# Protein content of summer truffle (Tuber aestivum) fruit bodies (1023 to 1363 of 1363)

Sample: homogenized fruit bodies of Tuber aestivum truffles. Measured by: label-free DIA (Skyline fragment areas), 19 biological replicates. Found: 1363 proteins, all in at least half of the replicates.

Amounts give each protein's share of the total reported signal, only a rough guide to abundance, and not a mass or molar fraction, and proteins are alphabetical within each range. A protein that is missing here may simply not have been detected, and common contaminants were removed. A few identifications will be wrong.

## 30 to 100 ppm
gene	protein name
C7212DRAFT_158307	NAD(P)-binding protein
C7212DRAFT_171062	Pkinase-domain-containing protein
C7212DRAFT_177443	V-type proton ATPase catalytic subunit A
C7212DRAFT_189106	Amino acid permease
C7212DRAFT_195102	HMG box domain-containing protein
C7212DRAFT_196785	N-terminal nucleophile aminohydrolase
C7212DRAFT_196855	Dipeptidase
C7212DRAFT_197570	MIF4G domain-containing protein
C7212DRAFT_199926	Uncharacterized protein
C7212DRAFT_209253	Methylenetetrahydrofolate reduct
C7212DRAFT_211922	Enolase
C7212DRAFT_213362	Zincin
C7212DRAFT_213861	40S ribosomal protein S6
C7212DRAFT_220995	Uncharacterized protein
C7212DRAFT_225489	Uncharacterized protein
C7212DRAFT_277039	HTH APSES-type domain-containing protein
C7212DRAFT_281454	Isoleucine--tRNA ligase, cytoplasmic
C7212DRAFT_281578	Succinate--CoA ligase [ADP-forming] subunit alpha, mitochondrial
C7212DRAFT_282442	NADH-ubiquinone oxidoreductase 78 kDa subunit, mitochondrial
C7212DRAFT_283283	acetyl-CoA C-acetyltransferase
C7212DRAFT_283782	Cytochrome c oxidase subunit
C7212DRAFT_284889	Proteasome subunit alpha type
C7212DRAFT_286104	Peptide-methionine (R)-S-oxide reductase
C7212DRAFT_287371	Zinc finger CHCC-type domain-containing protein
C7212DRAFT_287949	Carboxypeptidase
C7212DRAFT_288411	Translocase of outer membrane 40 kDa subunit
C7212DRAFT_291525	fumarate hydratase
C7212DRAFT_292629	Kinase
C7212DRAFT_293688	Alpha-mannosidase
C7212DRAFT_295024	26S proteasome regulatory subunit RPN1
C7212DRAFT_296063	Calcium-transporting ATPase
C7212DRAFT_299570	alcohol dehydrogenase
C7212DRAFT_301112	6-phosphogluconolactonase
C7212DRAFT_301266	AMP-dependent synthetase/ligase domain-containing protein
C7212DRAFT_303527	Cystathionine beta-synthase
C7212DRAFT_305008	fumarate reductase (NADH)
C7212DRAFT_306398	DNA sliding clamp PCNA
C7212DRAFT_309489	Uncharacterized protein
C7212DRAFT_312317	Tyrosine specific protein phosphatases domain-containing protein
C7212DRAFT_313386	Creatinase/aminopeptidase
C7212DRAFT_313682	Gamma interferon inducible lysosomal thiol reductase GILT
C7212DRAFT_313708	Rho GDP-dissociation inhibitor
C7212DRAFT_314147	Uncharacterized protein
C7212DRAFT_314647	Large ribosomal subunit protein uL15
C7212DRAFT_316726	4-aminobutyrate aminotransferase
C7212DRAFT_319110	HSP20-like chaperone
C7212DRAFT_319760	N-terminal nucleophile aminohydrolase
C7212DRAFT_319777	Ribosomal protein
C7212DRAFT_320336	acetyl-CoA C-acyltransferase
C7212DRAFT_320994	Phosphatidylglycerol/phosphatidylinositol transfer protein
C7212DRAFT_321403	E2 ubiquitin-conjugating enzyme
C7212DRAFT_321419	S-adenosyl-L-methionine-dependent methyltransferase
C7212DRAFT_323580	Translin
C7212DRAFT_324211	2,3-bisphosphoglycerate-independent phosphoglycerate mutase
C7212DRAFT_324298	Proteasome subunit beta
C7212DRAFT_325645	proline--tRNA ligase
C7212DRAFT_325901	Pyruvate kinase
C7212DRAFT_326297	Inhibitor I9 domain-containing protein
C7212DRAFT_328811	Band 7 domain-containing protein
C7212DRAFT_329003	Glucose-6-phosphate isomerase
C7212DRAFT_330593	Vacuolar serine protease
C7212DRAFT_332263	S-adenosylmethionine synthase
C7212DRAFT_332458	Eukaryotic translation initiation factor 5A
C7212DRAFT_333980	Glutathione S-transferase omega-like 2
C7212DRAFT_334662	Nucleoside diphosphate kinase
C7212DRAFT_335866	Ribosomal protein L6
C7212DRAFT_336247	peptidylprolyl isomerase
C7212DRAFT_337348	Carboxypeptidase
C7212DRAFT_339004	Phosphomannomutase
C7212DRAFT_341038	NACHT domain-containing protein
C7212DRAFT_341461	T-complex protein 1 subunit delta
C7212DRAFT_341515	GPI-anchored cell wall organization protein Ecm33
C7212DRAFT_345061	Uncharacterized protein
C7212DRAFT_345614	Peptide hydrolase
C7212DRAFT_346579	Ribosomal protein L18/L5
C7212DRAFT_348258	Phosphoribosylglycinamide formyltransferase
C7212DRAFT_349687	Inorganic pyrophosphatase
C7212DRAFT_349802	F-actin-capping protein subunit alpha
C7212DRAFT_352732	NTF2-domain-containing protein
C7212DRAFT_353420	VWFA domain-containing protein
C7212DRAFT_354673	Acyl-CoA dehydrogenase NM domain-like protein
C7212DRAFT_354841	ATP synthase subunit d, mitochondrial
C7212DRAFT_355347	Actin binding protein
C7212DRAFT_356266	gamma-glutamylcyclotransferase
C7212DRAFT_356820	ARM repeat-containing protein
C7212DRAFT_357223	Diphosphomevalonate decarboxylase
C7212DRAFT_357375	protein disulfide-isomerase
C7212DRAFT_357502	allantoicase
C7212DRAFT_357680	Phosphoribosylaminoimidazole-succinocarboxamide synthase
C7212DRAFT_358620	Urease
C7212DRAFT_358812	Nicotinamide N-methyltransferase
C7212DRAFT_358819	Enolase C-terminal domain-like protein
C7212DRAFT_359026	SH3 domain-containing protein
C7212DRAFT_359382	Uncharacterized protein
C7212DRAFT_359392	Isocitrate lyase
C7212DRAFT_359944	Acetyl-CoA synthetase-like protein
C7212DRAFT_360108	Endoplasmic reticulum chaperone BiP
C7212DRAFT_360371	Phosphatidylserine decarboxylase
C7212DRAFT_360483	Uncharacterized protein
C7212DRAFT_361395	HAD-superfamily hydrolase
C7212DRAFT_361778	DNA 3'-5' helicase
C7212DRAFT_361910	Pre-mRNA-processing factor 19
C7212DRAFT_361942	Glycine zipper 2TM domain-containing protein
C7212DRAFT_362855	Orc1-like AAA ATPase domain-containing protein
C7212DRAFT_365785	Uncharacterized protein
C7212DRAFT_366095	GroES-like protein
C7212DRAFT_367036	Cytochrome b5
C7212DRAFT_367230	tyrosinase
C7212DRAFT_367233	ABM domain-containing protein
GSTUAT00000267001	DUF292-domain-containing protein
GSTUAT00000370001	UBC core domain-containing protein
GSTUAT00000417001	COP9 signalosome complex subunit 5
GSTUAT00000428001	Altered inheritance of mitochondria protein 6
GSTUAT00000541001	peptidylprolyl isomerase
GSTUAT00000893001	Uncharacterized protein
GSTUAT00000991001	Dolichol-phosphate mannosyltransferase subunit 1
GSTUAT00001036001	methionine--tRNA ligase
GSTUAT00001418001	Uncharacterized protein
GSTUAT00001470001	Uncharacterized protein
GSTUAT00001773001	ATPase V1 complex subunit H C-terminal domain-containing protein
GSTUAT00001789001	Coatomer subunit alpha
GSTUAT00001824001	Mitochondrial import inner membrane translocase subunit
GSTUAT00001862001	Uncharacterized protein
GSTUAT00001946001	Translation machinery-associated protein 20
GSTUAT00001949001	Band 7 domain-containing protein
GSTUAT00001958001	Phosphatidylinositol-specific phospholipase C X domain-containing protein
GSTUAT00002102001	Methyltransferase type 11 domain-containing protein
GSTUAT00002277001	Uncharacterized protein
GSTUAT00002388001	Tctex-1 family protein
GSTUAT00002391001	t-SNARE coiled-coil homology domain-containing protein
GSTUAT00002614001	Autophagy-related protein
GSTUAT00002830001	Uncharacterized protein
GSTUAT00002923001	SSD domain-containing protein
GSTUAT00002959001	Enoyl reductase (ER) domain-containing protein
GSTUAT00003091001	60S ribosomal protein L16
GSTUAT00003271001	F-box domain-containing protein
GSTUAT00003558001	DNA replication licensing factor MCM4
GSTUAT00004105001	Proteasome activator subunit 4
GSTUAT00004110001	RmlD-like substrate binding domain-containing protein
GSTUAT00004348001	Mannose-1-phosphate guanyltransferase
GSTUAT00004425001	Vesicular-fusion protein SEC17
GSTUAT00004445001	Fatty acid synthase subunit alpha
GSTUAT00004612001	DFDF domain-containing protein
GSTUAT00005039001	cysteine desulfurase
GSTUAT00005251001	Coatomer subunit beta'
GSTUAT00005370001	Mannose-1-phosphate guanyltransferase
GSTUAT00005648001	Formin binding protein
GSTUAT00005660001	Carnitine O-acetyltransferase, mitochondrial
GSTUAT00005872001	Uncharacterized protein
GSTUAT00006086001	Sphingolipid long chain base-responsive protein PIL1
GSTUAT00006250001	Protein kinase domain-containing protein
GSTUAT00006270001	Uncharacterized protein
GSTUAT00006383001	CENP-V/GFA domain-containing protein
GSTUAT00006395001	CobW C-terminal domain-containing protein
GSTUAT00006756001	serine--tRNA ligase
GSTUAT00006987001	Importin N-terminal domain-containing protein
GSTUAT00007024001	DUF4139 domain-containing protein
GSTUAT00007173001	Mandelate racemase/muconate lactonizing enzyme C-terminal domain-containing protein
GSTUAT00007244001	Uncharacterized protein
GSTUAT00007275001	Pirin N-terminal domain-containing protein
GSTUAT00007469001	Glycogen [starch] synthase
GSTUAT00007480001	NADP-dependent oxidoreductase domain-containing protein
GSTUAT00007653001	Ketoreductase domain-containing protein
GSTUAT00007662001	Lysophospholipase
GSTUAT00007745001	Actin cytoskeleton-regulatory complex protein PAN1
GSTUAT00008003001	CCHC-type domain-containing protein
GSTUAT00008058001	Aspartate aminotransferase
GSTUAT00008172001	fructose-2,6-bisphosphate 2-phosphatase
GSTUAT00008272001	Valine--tRNA ligase, mitochondrial
GSTUAT00008317001	mitochondrial processing peptidase
GSTUAT00008335001	Actin-related protein 2/3 complex subunit
GSTUAT00008437001	Histone-binding protein RBBP4-like N-terminal domain-containing protein
GSTUAT00008859001	Mitochondrial presequence protease
GSTUAT00009147001	Tryptophan synthase
GSTUAT00009168001	Vacuolar segregation subunit 7
GSTUAT00009215001	RNB domain-containing protein
GSTUM_00000015001	Phenylalanine--tRNA ligase beta subunit
GSTUM_00000227001	Peptide hydrolase
GSTUM_00000346001	Adenylosuccinate lyase
GSTUM_00000424001	Glucose-6-phosphate 1-epimerase
GSTUM_00000499001	(Perigord truffle) hypothetical protein
GSTUM_00000583001	(Perigord truffle) hypothetical protein
GSTUM_00000601001	(Perigord truffle) hypothetical protein
GSTUM_00000734001	(Perigord truffle) hypothetical protein
GSTUM_00000853001	Carbamoyl phosphate synthase arginine-specific large chain, mitochondrial
GSTUM_00001032001	(Perigord truffle) hypothetical protein
GSTUM_00001215001	D-lactate dehydratase
GSTUM_00001473001	(Perigord truffle) hypothetical protein
GSTUM_00001575001	(Perigord truffle) hypothetical protein
GSTUM_00001651001	(Perigord truffle) hypothetical protein
GSTUM_00001719001	(Perigord truffle) hypothetical protein
GSTUM_00001753001	Acetyltransferase component of pyruvate dehydrogenase complex
GSTUM_00001923001	(Perigord truffle) hypothetical protein
GSTUM_00001952001	(Perigord truffle) hypothetical protein
GSTUM_00001999001	(Perigord truffle) hypothetical protein
GSTUM_00002095001	Fatty acid synthase subunit alpha
GSTUM_00002166001	ATP synthase subunit delta, mitochondrial
GSTUM_00002532001	(Perigord truffle) hypothetical protein
GSTUM_00002612001	(Perigord truffle) hypothetical protein
GSTUM_00002616001	(Perigord truffle) hypothetical protein
GSTUM_00002716001	Lysine--tRNA ligase
GSTUM_00002739001	(Perigord truffle) hypothetical protein
GSTUM_00002751001	(Perigord truffle) hypothetical protein
GSTUM_00002790001	(Perigord truffle) hypothetical protein
GSTUM_00002935001	(Perigord truffle) hypothetical protein
GSTUM_00003020001	(Perigord truffle) hypothetical protein
GSTUM_00003022001	(Perigord truffle) hypothetical protein
GSTUM_00003192001	Arginase
GSTUM_00003355001	ATP synthase subunit 5, mitochondrial
GSTUM_00003549001	(Perigord truffle) hypothetical protein
GSTUM_00003883001	thioredoxin-dependent peroxiredoxin
GSTUM_00003896001	(Perigord truffle) hypothetical protein
GSTUM_00004007001	(Perigord truffle) hypothetical protein
GSTUM_00004009001	(Perigord truffle) hypothetical protein
GSTUM_00004021001	Glutamate dehydrogenase
GSTUM_00004341001	(Perigord truffle) hypothetical protein
GSTUM_00004355001	(Perigord truffle) hypothetical protein
GSTUM_00004694001	(Perigord truffle) hypothetical protein
GSTUM_00004922001	(Perigord truffle) hypothetical protein
GSTUM_00004946001	Eukaryotic translation initiation factor 3 subunit F
GSTUM_00005050001	(Perigord truffle) hypothetical protein
GSTUM_00005252001	Diphosphomevalonate decarboxylase
GSTUM_00005319001	serine--tRNA ligase
GSTUM_00005358001	(Perigord truffle) hypothetical protein
GSTUM_00005369001	Clathrin heavy chain
GSTUM_00005424001	(Perigord truffle) hypothetical protein
GSTUM_00005461001	(Perigord truffle) hypothetical protein
GSTUM_00005967001	(Perigord truffle) hypothetical protein
GSTUM_00006084001	(Perigord truffle) hypothetical protein
GSTUM_00006110001	(Perigord truffle) hypothetical protein
GSTUM_00006246001	1,4-alpha-glucan-branching enzyme
GSTUM_00006261001	(Perigord truffle) hypothetical protein
GSTUM_00006475001	(Perigord truffle) hypothetical protein
GSTUM_00006611001	(Perigord truffle) hypothetical protein
GSTUM_00006685001	Histone H3
GSTUM_00006745001	NAD-specific glutamate dehydrogenase
GSTUM_00006826001	V-type proton ATPase subunit C
GSTUM_00006867001	(Perigord truffle) hypothetical protein
GSTUM_00007453001	(Perigord truffle) hypothetical protein
GSTUM_00007543001	(Perigord truffle) hypothetical protein
GSTUM_00007655001	(Perigord truffle) hypothetical protein
GSTUM_00007713001	(Perigord truffle) hypothetical protein
GSTUM_00007732001	(Perigord truffle) hypothetical protein
GSTUM_00007777001	(Perigord truffle) hypothetical protein
GSTUM_00008143001	glucan endo-1,3-beta-D-glucosidase
GSTUM_00008144001	(Perigord truffle) hypothetical protein
GSTUM_00008150001	(Perigord truffle) hypothetical protein
GSTUM_00008354001	(Perigord truffle) hypothetical protein
GSTUM_00008355001	(Perigord truffle) hypothetical protein
GSTUM_00008776001	(Perigord truffle) hypothetical protein
GSTUM_00009058001	Enolase
GSTUM_00009419001	40S ribosomal protein S21
GSTUM_00009423001	NADH-ubiquinone oxidoreductase 78 kDa subunit, mitochondrial
GSTUM_00009464001	(Perigord truffle) hypothetical protein
GSTUM_00009476001	(Perigord truffle) hypothetical protein
GSTUM_00009564001	CCT-beta
GSTUM_00009594001	Peptidyl-prolyl cis-trans isomerase
GSTUM_00009788001	(Perigord truffle) hypothetical protein
GSTUM_00009989001	Phosphomannomutase
GSTUM_00010048001	(Perigord truffle) hypothetical protein
GSTUM_00010090001	(Perigord truffle) hypothetical protein
GSTUM_00010171001	Sorting nexin MVP1
GSTUM_00010261001	Hsp90 chaperone protein kinase-targeting subunit
GSTUM_00010398001	Phosphate transporter
GSTUM_00010444001	40S ribosomal protein S3
GSTUM_00010499001	peptidylprolyl isomerase
GSTUM_00010690001	Chorismate synthase
GSTUM_00010735001	Serine/threonine-protein phosphatase
GSTUM_00010901001	(Perigord truffle) hypothetical protein
GSTUM_00011000001	(Perigord truffle) hypothetical protein
GSTUM_00011068001	(Perigord truffle) hypothetical protein
GSTUM_00011097001	(Perigord truffle) hypothetical protein
GSTUM_00011207001	(Perigord truffle) hypothetical protein
GSTUM_00011417001	(Perigord truffle) hypothetical protein
GSTUM_00011659001	(Perigord truffle) hypothetical protein
GSTUM_00011882001	(Perigord truffle) hypothetical protein
GSTUM_00011945001	(Perigord truffle) hypothetical protein
GSTUM_00012008001	(Perigord truffle) hypothetical protein
GSTUM_00012191001	(Perigord truffle) hypothetical protein
GSTUM_00012225001	Tyrosine--tRNA ligase
INT6	Eukaryotic translation initiation factor 3 subunit E
SEY1	GB1/RHD3-type G domain-containing protein

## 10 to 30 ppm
gene	name
C7212DRAFT_215820	1,3-beta-glucanosyltransferase
C7212DRAFT_275071	Tctex-1
C7212DRAFT_277865	S-adenosyl-L-methionine-dependent methyltransferase
C7212DRAFT_286282	SMP-30/Gluconolactonase/LRE-like region domain-containing protein
C7212DRAFT_288696	Sulfate permease
C7212DRAFT_296143	Dipeptidyl peptidase 3
C7212DRAFT_314106	DUF92-domain-containing protein
C7212DRAFT_317558	TauD-domain-containing protein
C7212DRAFT_334885	Succinyl-CoA:3-ketoacid-coenzyme A transferase
C7212DRAFT_336925	Peptidyl-prolyl cis-trans isomerase
C7212DRAFT_337107	Histone chaperone domain-containing protein
C7212DRAFT_344856	Uncharacterized protein
C7212DRAFT_348207	L-galactonate dehydratase
C7212DRAFT_350026	Mitochondrial glyco protein
C7212DRAFT_351834	Elongation factor 1-beta
C7212DRAFT_353452	threonine synthase
C7212DRAFT_362541	Ubiquitin-activating enzyme E1 1
GSTUAT00000049001	Ubiquitin carboxyl-terminal hydrolase
GSTUAT00002073001	FACT complex subunit
GSTUAT00003532001	Carrier domain-containing protein
GSTUAT00003633001	Enoyl-CoA hydratase
GSTUAT00004339001	ACT domain-containing protein
GSTUAT00004975001	Metal resistance protein YCF1
GSTUAT00007470001	Phosphoribosylaminoimidazole carboxylase
GSTUM_00001408001	6,7-dimethyl-8-ribityllumazine synthase
GSTUM_00001491001	(Perigord truffle) hypothetical protein
GSTUM_00001924001	(Perigord truffle) hypothetical protein
GSTUM_00002459001	(Perigord truffle) hypothetical protein
GSTUM_00002994001	(Perigord truffle) hypothetical protein
GSTUM_00002999001	(Perigord truffle) hypothetical protein
GSTUM_00003308001	(Perigord truffle) hypothetical protein
GSTUM_00004309001	(Perigord truffle) hypothetical protein
GSTUM_00004464001	Succinate--CoA ligase [ADP-forming] subunit beta, mitochondrial
GSTUM_00004707001	(Perigord truffle) hypothetical protein
GSTUM_00005073001	(Perigord truffle) hypothetical protein
GSTUM_00005997001	(Perigord truffle) hypothetical protein
GSTUM_00007106001	DNA sliding clamp PCNA
GSTUM_00007691001	(Perigord truffle) hypothetical protein
GSTUM_00007956001	protein disulfide-isomerase
GSTUM_00008041001	(Perigord truffle) hypothetical protein
GSTUM_00008536001	(Perigord truffle) hypothetical protein
GSTUM_00008666001	(Perigord truffle) hypothetical protein
GSTUM_00008741001	(Perigord truffle) hypothetical protein
GSTUM_00008742001	methylmalonate-semialdehyde dehydrogenase (CoA acylating)
GSTUM_00009312001	(Perigord truffle) hypothetical protein
GSTUM_00009734001	(Perigord truffle) hypothetical protein
GSTUM_00010437001	(Perigord truffle) hypothetical protein
GSTUM_00010477001	Endoplasmic reticulum chaperone BiP
GSTUM_00011059001	(Perigord truffle) hypothetical protein
GSTUM_00011590001	(Perigord truffle) hypothetical protein
GSTUM_00012030001	(Perigord truffle) hypothetical protein
GSTUM_00012038001	(Perigord truffle) hypothetical protein

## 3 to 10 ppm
gene name	protein name
C7212DRAFT_282581	YAG7-like dimerisation domain-containing protein
GSTUAT00005652001	DNA replication licensing factor MCM3
GSTUM_00000014001	(Perigord truffle) hypothetical protein
GSTUM_00000236001	(Perigord truffle) hypothetical protein
GSTUM_00003371001	(Perigord truffle) hypothetical protein
GSTUM_00007415001	(Perigord truffle) hypothetical protein
GSTUM_00011598001	(Perigord truffle) hypothetical protein